Title: Caenorhabditis elegans C10G8.8, HABP4_PAI-RBP1 domain-containing protein

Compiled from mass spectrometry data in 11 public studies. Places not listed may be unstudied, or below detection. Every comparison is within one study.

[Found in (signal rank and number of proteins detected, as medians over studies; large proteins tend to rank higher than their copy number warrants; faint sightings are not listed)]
young adult	no. 1500 of 5400 (1 study)
whole organism	no. 2100 of 4500 (3 studies, 1900 to 3100)
intestine	no. 1500 of 2200 (1 study)
whole animal	no. 3000 of 5500 (2 studies, 2400 to 3600)
whole body	no. 2900 of 5100 (4 studies, 2600 to 3300)

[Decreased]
day 15 vs day 1 of adulthood, wild type [whole adult C. elegans worms]: 1.8× (n=4)
adult day 12 vs adult day 2, both control RNAi [whole adult Caenorhabditis elegans worms fed E. coli HT115]: 3.2× (n=5)

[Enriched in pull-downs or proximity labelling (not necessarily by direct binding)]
UV-crosslinked vs non-crosslinked oligo(dT) capture, vhl-1(ok161) mutant [oligo(dT) pull-downs from young adult vhl-1(ok161) mutant Caenorhabditis elegans worms]: 6.4× (n=2)

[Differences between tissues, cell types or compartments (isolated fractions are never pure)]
gonad vs intestine, single-worm tissue [Caenorhabditis elegans]: quantified only in intestine, 1 worm (n=6)
gonad vs intestine, tissue pooled from five worms [Caenorhabditis elegans]: quantified only in intestine, 5 worms (n=4)